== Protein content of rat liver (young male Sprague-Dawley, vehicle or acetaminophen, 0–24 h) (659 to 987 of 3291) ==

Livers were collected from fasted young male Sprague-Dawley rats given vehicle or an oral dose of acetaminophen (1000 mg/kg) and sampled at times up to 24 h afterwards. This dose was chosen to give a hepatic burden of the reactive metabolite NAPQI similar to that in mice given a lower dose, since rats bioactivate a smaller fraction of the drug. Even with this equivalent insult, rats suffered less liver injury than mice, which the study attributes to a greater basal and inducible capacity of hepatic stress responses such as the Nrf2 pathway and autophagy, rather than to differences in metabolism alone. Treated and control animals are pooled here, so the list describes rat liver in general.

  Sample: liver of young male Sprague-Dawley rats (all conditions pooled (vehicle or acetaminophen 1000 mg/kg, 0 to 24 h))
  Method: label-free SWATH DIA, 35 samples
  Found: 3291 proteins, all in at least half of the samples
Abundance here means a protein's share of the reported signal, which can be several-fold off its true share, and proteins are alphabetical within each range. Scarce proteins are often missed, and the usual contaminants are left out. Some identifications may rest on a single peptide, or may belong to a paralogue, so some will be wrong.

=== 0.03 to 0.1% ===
Ndufs4.

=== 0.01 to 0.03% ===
A1cf; Aamp; Abcb11; Abcg5; Acaa1b; Acaca; Acadsb; Acat2; Acot13; Acsf2; Actr2; Ada; Adh6.
Agl; Aimp2; Aldh1b1; Aldh5a1; Aldoa; Amt; Ankrd17; Anxa3; Anxa4; Ap3b1; Apcs; Apmap; Apob.
Apoc3; Apoh; Arcn1; Atad3a; Atg7; Atl2; Atp2a2; Atp6v1a; B2m; Baz2a; Bcap31; Bckdhb; Birc6.
Brd3; C1qbp; Cald1; Capzb; Card6; Cars2; Cct2; Ces1e; Cfh; Cgn; Cgnl1; Chchd3; Cluh.
Cobl; Col4a1; Col6a6; Copb1; Copb2; Cops4; Crip2; Cryz; Ctnnd1; Ctsb; Ctsc; Cuta; Cwc27.
Cyb5b; Cyp27a1; Cyp2c12; Cyp2d10; Cyp4a10; Dars1; Dbt; Ddb1; Ddx18; Ddx31; Ddx3x; Dguok; Dhodh.
Dpp4; Dsg2; Dst; Echdc3; Edf1; Eef1d; Eef1g; Efl1; Eif3c; Eif3i; Eif4e2; Eif5b; Elmod2.
Entpd5; Erc1; Erp44; F9; Fam162a; Fbxo7; Fdx1; Flna; Fmo3; Fubp3; Mitochondrial amidoxime reducing component 1 (G3V6I4); Galm; Gamt.
Ganab; Gcat; Gclc; Gclm; Gcsh; Gda; Glyctk; Gmppa; Golgb1; Gpi; Gpt; Grpel1; Gsr.
Gsta1; Gtf2f1; Gtf2ird1; H2az1; H6pd; Hao2; Hdac4; Hibch; Hmga1; Hmgb1; Hmgb2; Hmgcs1; Hmox2.
Hnrnpa3; Hnrnpd; Hnrnpk; Hnrnpm; Hsdl2; Iars; Ide; Iqgap2; Isoc2b; Itgb1; Itpa; Kynu; Lactb2.
Letm1; Lims1; Lman1; Lmnb1; LOC103694869; Lrba; Lyn; Lyz1; Magi1; Man1b1; Mccc1; Mccc2; Mcee.
Mettl7a; Mia3; Mlycd; Mospd2; Msh6; Mtmr2; Mug1; Myh10; Myl6; Nampt; Nans; Naprt; Nckap1.
Ndrg2; Ndufa10; Ndufa11; Ndufa12; Ndufa13; Ndufa5; Ndufa7; Ndufa8; Ndufa9; Ndufab1; Ndufb3; Ndufs5; Ndufs7.
Ndufv2; Npepps; Nudcd2; Numa1; Nutf2; Optn; Pacsin2; Pbld; Pcbp2; Pcca; Pck2; Pcyt2; Pdzk1.
Pfkfb1; Pgls; Phgdh; Pik3r1; Plg; Pmm2; Pnpla7; Polr2a; Pon2; Ppm1g; Ppp1r21; Ppp2r1a; Prkcsh.
Prodh1; Psma1; Psma3; Psma4; Psma5; Psma6; Psmb1; Psmb2; Psmb3; Psmc1; Psmc3; Psmd3; Pspc1.
Ptar1; Ptges3; Ptma; Ptpa; Ester hydrolase C11orf54 homolog (Q5U2Q3); Qprt; Rab10; Rab11b; Rab5a; Rac1; Rad23b; Ranbp2; Rbm14.
Rbp4; Rdh16; Rdx; Reep5; RGD1559459; Rhoa; Ric8a; Rmdn2; Rmnd1; Rpl14; Rpl21; Rpl24; Rpl27a.
Rpl3; Rpl7-ps3; Rps15; Rps20; Rps23; Rps5; Rtcb; Sccpdh; Sec23a; Sec24c; Septin9; Serpina3k; Serpina6.
Set; Sf3a1; Sf3b1; Sfxn1; Sgta; Shpk; Slc10a1; Slc25a1; Slc25a15; Slc25a22; Smc3; Snrnp200; Snrpf.
Snx5; Specc1l; Sptbn1; Sptbn2; Srp68; Srsf3; Ssr4; St6gal1; Stab2; Stat3; Steap4; Synm; Sytl4.
Tbc1d15; Tbl3; Tfg; Tgm2; Timm21; Timm8a; Tmco1; Tmed10; Tmed9; Tnks1bp1; Tomm70; Top1; Tpt1.
Trappc11; Trim47; Tsc1; Tsta3; Ttc36; Ttpa; Tubb5; Uchl3; Ufsp2; Ugt1a5; Ugt1a7; Ugt2b1; Ugt2b17.
Ugt2b37; Urad; Vcl; Vill; Vim; Vps13c; Vps26a; Vps29; Xdh; Xrcc6; Yars1; Ybx1; Yod1.
Ywhag; Zc3h4; Zpr1.